## Huntingtin (HTT) in Gallus gallus

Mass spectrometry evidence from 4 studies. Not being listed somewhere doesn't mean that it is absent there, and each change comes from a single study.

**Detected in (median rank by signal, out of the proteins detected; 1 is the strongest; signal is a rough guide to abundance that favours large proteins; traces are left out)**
• bursa of Fabricius (Gallus gallus with Reticuloendotheliosis virus) [#2200 of 5600 (1 study)]
• DT40 cells [#2900 of 5100 (2 studies, 2900 to 3000)]
• midbrain [#3300 of 5800 (1 study)]